Metabolites in conditioned culture medium of human BT-474 breast cancer cells after 24 h

BT-474 breast cancer cells were grown in RPMI-1640 with 10% dialyzed fetal bovine serum, and the medium was collected 24 h after its last change, from vehicle (DMSO) treated cultures. The medium was extracted with methanol and measured by targeted HILIC LC-MS/MS in positive ion mode.

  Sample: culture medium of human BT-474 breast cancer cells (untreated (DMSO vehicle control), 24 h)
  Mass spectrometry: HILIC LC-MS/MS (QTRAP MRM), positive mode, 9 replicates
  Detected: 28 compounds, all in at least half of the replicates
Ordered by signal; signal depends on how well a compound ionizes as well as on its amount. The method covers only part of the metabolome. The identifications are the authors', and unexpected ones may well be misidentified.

  Histidine
  Isoleucine
  Methionine
  Glutamine
  Tyrosine
  Leucine
  Ornithine
  Valine
  Nicotinamide
  Cysteine
  Urea
  Alanine
  Pyridoxine
  Threonine
  Tryptophan
  Serine
  Lysine
  Proline
  Asparagine
  Biotin
  Glycine
  Pantothenic acid
  Folic acid
  CAR 2:0
  Citrulline
  4-Aminobenzoic acid
  Cyanocobalamin
  CAR 18:2

The list is dominated by amino acids and vitamins that are components of RPMI-1640, such as histidine, branched-chain amino acids, glutamine, nicotinamide, pyridoxine and biotin. Signals in this targeted method depend on how well each compound ionizes and fragments. The order therefore does not directly reflect concentration.